**Schizosaccharomyces pombe tvp18 (Golgi apparatus membrane protein tvp18)**

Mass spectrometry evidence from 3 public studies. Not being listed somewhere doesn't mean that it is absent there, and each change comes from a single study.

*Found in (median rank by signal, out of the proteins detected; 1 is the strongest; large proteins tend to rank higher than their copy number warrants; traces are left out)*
* cultured cells | rank 1300 of 3000 (2 studies, 1100 to 1600)

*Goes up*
* Schizosaccharomyces pombe whole-cell lysates; phosphate-free medium for 8 h vs before starvation: 1.4×
* Schizosaccharomyces pombe whole-cell lysates; phosphate-free medium for 12 h vs before starvation: 1.5×
* Schizosaccharomyces pombe whole-cell lysates; phosphate-free medium for 24 h vs before starvation: 1.4×